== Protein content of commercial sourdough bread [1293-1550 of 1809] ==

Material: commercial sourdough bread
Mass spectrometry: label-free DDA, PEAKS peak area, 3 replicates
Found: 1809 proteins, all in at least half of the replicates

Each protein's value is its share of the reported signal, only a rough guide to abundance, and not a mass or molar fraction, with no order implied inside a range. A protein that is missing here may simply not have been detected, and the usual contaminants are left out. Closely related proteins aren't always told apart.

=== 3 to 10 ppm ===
A0A3B5XVD9 Dehydroascorbate reductase from Triticum aestivum
A0A3B5YX86 phenylalanine--tRNA ligase from Triticum aestivum
A0A3B6A2K0 Eukaryotic translation initiation factor 5B from Triticum aestivum
A0A3B6C182 Ancestral coatomer element 1 Sec16/Sec31 domain-containing protein from Triticum aestivum
A0A3B6SMV6 Uncharacterized protein from Triticum aestivum
A0A3B6TN53 Uncharacterized protein from Triticum aestivum
A0A8I6X8G6 FRIGIDA-like protein from Hordeum vulgare
ABF2 ARS-binding factor 2, mitochondrial from Saccharomyces cerevisiae
ACS1 Acetyl-coenzyme A synthetase 1 from Saccharomyces cerevisiae
ACT1 Actin from Saccharomyces cerevisiae
ADE1 Phosphoribosylaminoimidazole-succinocarboxamide synthase from Saccharomyces cerevisiae
ADE13 Adenylosuccinate lyase from Saccharomyces cerevisiae
ADO1 Adenosine kinase from Saccharomyces cerevisiae
ALD6 Magnesium-activated aldehyde dehydrogenase, cytosolic from Saccharomyces cerevisiae
AO440_003786 Actin from Candida glabrata
AO440_004376 Eukaryotic translation initiation factor 5B from Candida glabrata
ATP3 ATP synthase subunit gamma, mitochondrial from Saccharomyces cerevisiae
ATP7 ATP synthase subunit d, mitochondrial from Saccharomyces cerevisiae
CAMPLR22A2D_LOCUS1603 Genome assembly chromosome: II from Triticum aestivum
CAMPLR22A2D_LOCUS1695 Aldose 1-epimerase from Triticum aestivum
CAMPLR22A2D_LOCUS3755 ATP-dependent Clp protease proteolytic subunit from Triticum aestivum
CDC33 Eukaryotic translation initiation factor 4E from Saccharomyces cerevisiae
CFC21_004804 Uncharacterized protein from Triticum aestivum
CFC21_004967 Uncharacterized protein from Triticum aestivum
CFC21_006113 Uncharacterized protein from Triticum aestivum
CFC21_006174 ATP synthase subunit gamma from Triticum aestivum
CFC21_006617 Cytochrome b5 heme-binding domain-containing protein from Triticum aestivum
CFC21_007911 Ribosomal protein eL8/eL30/eS12/Gadd45 domain-containing protein from Triticum aestivum
CFC21_007983 Phosphoglycerate kinase from Triticum aestivum
CFC21_008235 Ras-related protein Rab7 from Triticum aestivum
CFC21_010733 Importin subunit alpha from Triticum aestivum
CFC21_012240 Peptidase A1 domain-containing protein from Triticum aestivum
CFC21_013312 NADH:ubiquinone oxidoreductase-like 20kDa subunit domain-containing protein from Triticum aestivum
CFC21_013850 Aspartic proteinase from Triticum aestivum
CFC21_015417 Peroxidase from Triticum aestivum
CFC21_016837 MD-2-related lipid-recognition domain-containing protein from Triticum aestivum
CFC21_017105 NADP-dependent oxidoreductase domain-containing protein from Triticum aestivum
CFC21_020975 Arginase from Triticum aestivum
CFC21_021001 TATA-binding protein interacting (TIP20) domain-containing protein from Triticum aestivum
CFC21_021340 Lactoylglutathione lyase from Triticum aestivum
CFC21_022005 Nop domain-containing protein from Triticum aestivum
CFC21_022466 alanine transaminase from Triticum aestivum
CFC21_024007 Aldose 1-epimerase from Triticum aestivum
CFC21_024327 6 7-dimethyl-8-ribityllumazine synthase from Triticum aestivum
CFC21_024898 Glutathione peroxidase from Triticum aestivum
CFC21_026090 RRM domain-containing protein from Triticum aestivum
CFC21_026350 glutathione-disulfide reductase from Triticum aestivum
CFC21_026389 DJ-1/PfpI domain-containing protein from Triticum aestivum
CFC21_030223 Uncharacterized protein from Triticum aestivum
CFC21_032901 Importin N-terminal domain-containing protein from Triticum aestivum
CFC21_033691 Bowman-Birk serine protease inhibitors family domain-containing protein from Triticum aestivum
CFC21_033745 PB1 domain-containing protein from Triticum aestivum
CFC21_035140 Uncharacterized protein from Triticum aestivum
CFC21_035462 RRM domain-containing protein from Triticum aestivum
CFC21_035526 Eukaryotic translation initiation factor 3 subunit J from Triticum aestivum
CFC21_036157 NADH:ubiquinone oxidoreductase-like 20kDa subunit domain-containing protein from Triticum aestivum
CFC21_036386 Carboxypeptidase from Triticum aestivum
CFC21_036830 C3H1-type domain-containing protein from Triticum aestivum
CFC21_037549 RRM domain-containing protein from Triticum aestivum
CFC21_037892 MGS-like domain-containing protein from Triticum aestivum
CFC21_039068 Glutamate decarboxylase from Triticum aestivum
CFC21_039691 Isoaspartyl peptidase/L-asparaginase from Triticum aestivum
CFC21_040618 HTH cro/C1-type domain-containing protein from Triticum aestivum
CFC21_041145 ATP citrate synthase from Triticum aestivum
CFC21_041809 Dehydrin from Triticum aestivum
CFC21_042251 phosphoenolpyruvate carboxylase from Triticum aestivum
CFC21_044243 Uncharacterized protein from Triticum aestivum
CFC21_044244 Glucan endo-1 3-beta-D-glucosidase from Triticum aestivum
CFC21_046004 Uncharacterized protein from Triticum aestivum
CFC21_046280 Uncharacterized protein from Triticum aestivum
CFC21_048661 C3H1-type domain-containing protein from Triticum aestivum
CFC21_049381 RRM domain-containing protein from Triticum aestivum
CFC21_049564 Knottin scorpion toxin-like domain-containing protein from Triticum aestivum
CFC21_053055 Uncharacterized protein from Triticum aestivum
CFC21_053597 Glycine-rich protein from Triticum aestivum
CFC21_054409 Calreticulin from Triticum aestivum
CFC21_054600 Proteasome subunit beta from Triticum aestivum
CFC21_055595 Pectate lyase superfamily protein domain-containing protein from Triticum aestivum
CFC21_057358 Uncharacterized protein from Triticum aestivum
CFC21_057666 Macro domain-containing protein from Triticum aestivum
CFC21_057914 pyruvate decarboxylase from Triticum aestivum
CFC21_060140 Aminopeptidase from Triticum aestivum
CFC21_060218 Cysteine proteinase inhibitor from Triticum aestivum
CFC21_064276 UBC core domain-containing protein from Triticum aestivum
CFC21_068044 Glutathione S-transferase from Triticum aestivum
CFC21_070219 adenine phosphoribosyltransferase from Triticum aestivum
CFC21_070714 L-ascorbate peroxidase from Triticum aestivum
CFC21_071493 4-coumarate--CoA ligase from Triticum aestivum
CFC21_072015 SHSP domain-containing protein from Triticum aestivum
CFC21_074693 Galactokinase from Triticum aestivum
CFC21_076026 Hcy-binding domain-containing protein from Triticum aestivum
CFC21_076425 Histone H2B from Triticum aestivum
CFC21_077936 Protein transport protein SEC23 from Triticum aestivum
CFC21_081401 Knottin scorpion toxin-like domain-containing protein from Triticum aestivum
CFC21_081957 GST C-terminal domain-containing protein from Triticum aestivum
CFC21_082735 MPN domain-containing protein from Triticum aestivum
CFC21_083246 Aminopeptidase from Triticum aestivum
CFC21_083418 Isopropylmalate dehydrogenase-like domain-containing protein from Triticum aestivum
CFC21_083459 Uncharacterized protein from Triticum aestivum
CFC21_084845 Uncharacterized protein from Triticum aestivum
CFC21_087051 UBA domain-containing protein from Triticum aestivum
CFC21_087266 NAC domain-containing protein from Triticum aestivum
CFC21_087564 Pyruvate kinase from Triticum aestivum
CFC21_088032 Uncharacterized protein from Triticum aestivum
CFC21_088759 Mitochondrial import inner membrane translocase subunit from Triticum aestivum
CFC21_090879 Aspartate aminotransferase from Triticum aestivum
CFC21_091585 Uncharacterized protein from Triticum aestivum
CFC21_091593 Mitochondrial ATP synthase from Triticum aestivum
CFC21_092082 Clp R domain-containing protein from Triticum aestivum
CFC21_092222 AAA+ ATPase domain-containing protein from Triticum aestivum
CFC21_092553 60S ribosomal protein L6 from Triticum aestivum
CFC21_092695 Elongation factor Tu from Triticum aestivum
CFC21_093717 Uncharacterized protein from Triticum aestivum
CFC21_093855 Tryptophan synthase beta chain-like PALP domain-containing protein from Triticum aestivum
CFC21_095132 Pectate lyase superfamily protein domain-containing protein from Triticum aestivum
CFC21_097074 Uncharacterized protein from Triticum aestivum
CFC21_097475 glycerophosphodiester phosphodiesterase from Triticum aestivum
CFC21_101011 Proteasome subunit beta from Triticum aestivum
CFC21_103867 Coatomer subunit alpha from Triticum aestivum
CFC21_104030 Translocon-associated protein subunit alpha from Triticum aestivum
CFC21_106097 4-hydroxy-4-methyl-2-oxoglutarate aldolase from Triticum aestivum
CFC21_106269 Clathrin light chain from Triticum aestivum
CFC21_106404 Sucrose:sucrose 1-fructosyltransferase from Triticum aestivum
CFC21_106476 Pectate lyase superfamily protein domain-containing protein from Triticum aestivum
CFC21_108970 60S ribosomal protein L32 from Triticum aestivum
CFC21_110762 Uncharacterized protein from Triticum aestivum
CHC1 Clathrin heavy chain from Saccharomyces cerevisiae
CPR5 Peptidyl-prolyl cis-trans isomerase D from Saccharomyces cerevisiae
CPR6 Peptidyl-prolyl cis-trans isomerase CPR6 from Saccharomyces cerevisiae
CYB2 L-lactate dehydrogenase (cytochrome) from Saccharomyces cerevisiae
CYN Cyanate hydratase from Triticum aestivum
CYT1 Cytochrome c1, heme protein, mitochondrial from Saccharomyces cerevisiae
DBP2 ATP-dependent RNA helicase DBP2 from Saccharomyces cerevisiae
DMAS1-D Deoxymugineic acid synthase 1-D from Triticum aestivum
ERG13 Hydroxymethylglutaryl-CoA synthase from Saccharomyces cerevisiae
FRS1 Phenylalanine--tRNA ligase beta subunit from Saccharomyces cerevisiae
FSH1 Family of serine hydrolases 1 from Saccharomyces cerevisiae
FUN12 Eukaryotic translation initiation factor 5B from Saccharomyces cerevisiae
G3BP RNA-binding Ras-GAP SH3 binding protein from Triticum aestivum
GND2 6-phosphogluconate dehydrogenase, decarboxylating 2 from Saccharomyces cerevisiae
GOR1 Glyoxylate reductase 1 from Saccharomyces cerevisiae
GPP2 Glycerol-1-phosphate phosphohydrolase 2 from Saccharomyces cerevisiae
GRE2 NADPH-dependent methylglyoxal reductase GRE2 from Saccharomyces cerevisiae
GRE3 NADPH-dependent aldose reductase GRE3 from Saccharomyces cerevisiae
HCR1 Eukaryotic translation initiation factor 3 subunit J from Saccharomyces cerevisiae
HNT1 Adenosine 5'-monophosphoramidase HNT1 from Saccharomyces cerevisiae
HSD11BL 11-beta-hydroxysteroid dehydrogenase-like protein from Triticum aestivum
HSP31 Glutathione-independent glyoxalase HSP31 from Saccharomyces cerevisiae
HSP42 Heat shock protein 42 from Saccharomyces cerevisiae
HSP78 Heat shock protein 78, mitochondrial from Saccharomyces cerevisiae
LEU4 2-isopropylmalate synthase from Saccharomyces cerevisiae
LIA1 Deoxyhypusine hydroxylase from Saccharomyces cerevisiae
LOC123052679 Tocopherol cyclase from Triticum aestivum
LOC123053332 Protein kinase domain-containing protein from Triticum aestivum
LOC123053630 threonine--tRNA ligase from Triticum aestivum
LOC123056975 CRAL-TRIO domain-containing protein from Triticum aestivum
LOC123078190 Importin N-terminal domain-containing protein from Triticum aestivum
LOC123080954 HP domain-containing protein from Triticum aestivum
LOC123085163 Glycoside hydrolase family 31 N-terminal domain-containing protein from Triticum aestivum
LOC123085585 pyruvate decarboxylase from Triticum aestivum
LOC123102925 HECT-type E3 ubiquitin transferase from Triticum aestivum
LOC123103210 E1 ubiquitin-activating enzyme from Triticum aestivum
LOC123103695 H15 domain-containing protein from Triticum aestivum
LOC123128880 Enoyl reductase (ER) domain-containing protein from Triticum aestivum
LOC123143036 Acetyltransferase component of pyruvate dehydrogenase complex from Triticum aestivum
LOC123148213 AAA+ ATPase domain-containing protein from Triticum aestivum
LOC123163972 UBX domain-containing protein from Triticum aestivum
LOC123189210 COP9 signalosome complex subunit 8 from Triticum aestivum
LOC123395753 Predicted protein from Hordeum vulgare
LOC123395853 4-coumarate--CoA ligase from Hordeum vulgare
LOC123397407 aldehyde dehydrogenase (NAD(+)) from Hordeum vulgare
LOC123401568 Predicted protein from Hordeum vulgare
LOC123401683 Uncharacterized protein from Hordeum vulgare
LOC123401807 PDZ domain-containing protein from Hordeum vulgare
LOC123401843 Mitochondrial ATP synthase from Hordeum vulgare
LOC123401925 Uncharacterized protein from Hordeum vulgare
LOC123404084 GST C-terminal domain-containing protein from Hordeum vulgare
LOC123406004 SKP1-like protein from Hordeum vulgare
LOC123406032 Predicted protein from Hordeum vulgare
LOC123406956 Caleosin from Hordeum vulgare
LOC123407391 BAG domain-containing protein from Hordeum vulgare
LOC123407431 AAA+ ATPase domain-containing protein from Hordeum vulgare
LOC123409616 Isovaleryl-CoA dehydrogenase from Hordeum vulgare
LOC123409678 Ketose-bisphosphate aldolase class-II family protein from Hordeum vulgare
LOC123409836 Monocopper oxidase-like protein SKU5 from Hordeum vulgare
LOC123409993 Basic secretory protease from Hordeum vulgare
LOC123413532 EGF-like calcium-binding domain-containing protein from Hordeum vulgare
LOC123413604 Polygalacturonase from Hordeum vulgare
LOC123413615 glycerophosphodiester phosphodiesterase from Hordeum vulgare
LOC123424612 Predicted protein from Hordeum vulgare
LOC123425048 Gamma carbonic anhydrase from Hordeum vulgare
LOC123425203 OBG-type G domain-containing protein from Hordeum vulgare
LOC123425293 alanine transaminase from Hordeum vulgare
LOC123425801 GH18 domain-containing protein from Hordeum vulgare
LOC123426353 alanine transaminase from Hordeum vulgare
LOC123426801 1 4-alpha-glucan branching enzyme from Hordeum vulgare
LOC123426938 Aldehyde dehydrogenase domain-containing protein from Hordeum vulgare
LOC123428197 Predicted protein from Hordeum vulgare
LOC123428449 Luminal-binding protein 5 from Hordeum vulgare
LOC123434591 Methionine aminopeptidase from Hordeum vulgare
LOC123436492 phenylalanine--tRNA ligase from Hordeum vulgare
LOC123442662 threonine--tRNA ligase from Hordeum vulgare
LOC123442883 Translation machinery-associated protein 22 from Hordeum vulgare
LOC123443178 HTH cro/C1-type domain-containing protein from Hordeum vulgare
LOC123443968 Uncharacterized protein from Hordeum vulgare
LOC123444298 Predicted protein from Hordeum vulgare
LOC123444382 Malic enzyme from Hordeum vulgare
LOC123444435 Predicted protein from Hordeum vulgare
LOC123444450 phosphoenolpyruvate carboxylase from Hordeum vulgare
LOC123444818 Uricase from Hordeum vulgare
LOC123445209 C3H1-type domain-containing protein from Hordeum vulgare
LOC123445226 Acyl-[acyl-carrier-protein] desaturase from Hordeum vulgare
LOC123445306 Predicted protein from Hordeum vulgare
LOC123445371 MGS-like domain-containing protein from Hordeum vulgare
LOC123446882 monodehydroascorbate reductase (NADH) from Hordeum vulgare
LOC123447267 Proteasome subunit beta from Hordeum vulgare
LOC123447293 Uncharacterized protein from Hordeum vulgare
LOC123447909 Target of Myb protein 1 from Hordeum vulgare
LOC123448152 Predicted protein from Hordeum vulgare
LOC123448459 W2 domain-containing protein from Hordeum vulgare
LOC123449301 Glycoside hydrolase family 31 N-terminal domain-containing protein from Hordeum vulgare
LOC123451250 Malate dehydrogenase from Hordeum vulgare
LOC123452177 Histone H2A from Hordeum vulgare
LOC123452557 Predicted protein from Hordeum vulgare
LOC123452849 RNA helicase from Hordeum vulgare
LOC123452914 L-ascorbate peroxidase from Hordeum vulgare
LOC123453193 Galactokinase from Hordeum vulgare
LOC780589 V-type proton ATPase catalytic subunit A from Triticum aestivum
LYS21 Homocitrate synthase, mitochondrial from Saccharomyces cerevisiae
MLS1 Malate synthase 1 from Saccharomyces cerevisiae
NAP1 Nucleosome assembly protein from Saccharomyces cerevisiae
NHP6A Non-histone chromosomal protein 6A from Saccharomyces cerevisiae
PMI40 Mannose-6-phosphate isomerase from Saccharomyces cerevisiae
RNR4 Ribonucleoside-diphosphate reductase small chain 2 from Saccharomyces cerevisiae
RPL16A Large ribosomal subunit protein uL13A from Saccharomyces cerevisiae
RPP1A Large ribosomal subunit protein P1A from Saccharomyces cerevisiae
RPT5 26S proteasome regulatory subunit 6A from Saccharomyces cerevisiae
RTC3 Restriction of telomere capping protein 3 from Saccharomyces cerevisiae
SCW4 Probable family 17 glucosidase SCW4 from Saccharomyces cerevisiae
SEC53 Phosphomannomutase from Saccharomyces cerevisiae
SER1 Phosphoserine aminotransferase from Saccharomyces cerevisiae
SFA1 S-(hydroxymethyl)glutathione dehydrogenase from Saccharomyces cerevisiae
SGT2 Small glutamine-rich tetratricopeptide repeat-containing protein 2 from Saccharomyces cerevisiae
SIS1 Protein SIS1 from Saccharomyces cerevisiae
SUB2 ATP-dependent RNA helicase SUB2 from Saccharomyces cerevisiae
SUI1 Eukaryotic translation initiation factor eIF-1 from Saccharomyces cerevisiae
THS1 Threonine--tRNA ligase, cytoplasmic from Saccharomyces cerevisiae
TIF5 Eukaryotic translation initiation factor 5 from Saccharomyces cerevisiae
TRR1 Thioredoxin reductase 1 from Saccharomyces cerevisiae
tsk1 SKP1-like protein from Triticum aestivum
TSL1 Trehalose synthase complex regulatory subunit TSL1 from Saccharomyces cerevisiae
TUB2 Tubulin beta chain from Saccharomyces cerevisiae
VMA4 V-type proton ATPase subunit E from Saccharomyces cerevisiae
VMA5 V-type proton ATPase subunit C from Saccharomyces cerevisiae
Xip-R1 Xylanase inhibitor from Triticum aestivum
YCP4 Flavoprotein-like protein YCP4 from Saccharomyces cerevisiae
YRB1 Ran-specific GTPase-activating protein 1 from Saccharomyces cerevisiae
ZWF1 Glucose-6-phosphate 1-dehydrogenase from Saccharomyces cerevisiae